== ELOB, Elongin B in Sus scrofa ==

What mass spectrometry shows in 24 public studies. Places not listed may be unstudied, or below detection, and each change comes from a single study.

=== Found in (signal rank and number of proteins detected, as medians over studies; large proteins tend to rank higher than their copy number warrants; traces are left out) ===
right atrium  #450 of 5200 (1 study)
longissimus dorsi muscle  #470 of 5100 (1 study)
right ventricle  #470 of 5000 (1 study)
left atrium  #480 of 5200 (1 study)
left ventricle  #480 of 5000 (1 study)
skeletal muscle  #320 of 1900 (2 studies, 260 to 380)
granulosa cells  #490 of 3100 (1 study)
endometrium  #700 of 5100 (1 study)
lung  #680 of 4600 (1 study)
liver  #780 of 5600 (1 study)
pancreatic ductal organoids  #1100 of 8300 (1 study)
heart left ventricle  #620 of 2400 (2 studies, 610 to 640)
cerebral cortex  #920 of 4600 (1 study)
heart  #660 of 2400 (1 study)
lung lower lobe  #810 of 3200 (1 study)
airway leukocytes  #780 of 2400 (1 study)
lung upper lobe  #860 of 2900 (1 study)
lung  #1000 of 4200 (2 studies, 740 to 1300)
sperm  #670 of 1800 (1 study)
caudate nucleus  #1200 of 5100 (1 study)
artery  #780 of 2100 (1 study)
sperm  #750 of 1700 (1 study)
fermented sausage (Sus scrofa with Lactococcus lactis)  #820 of 1900 (1 study)
pancreas  #1500 of 6500 (2 studies, 1200 to 1800)
anterior pituitary cells  #2300 of 6400 (1 study)
kidney  #2000 of 3300 (1 study)
cecum  #2200 of 3500 (1 study)

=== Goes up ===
6 months vs 0 months old, large-body Lijiang pigs [longissimus dorsi muscle of large-body Lijiang pigs]: 1.7× (n=3)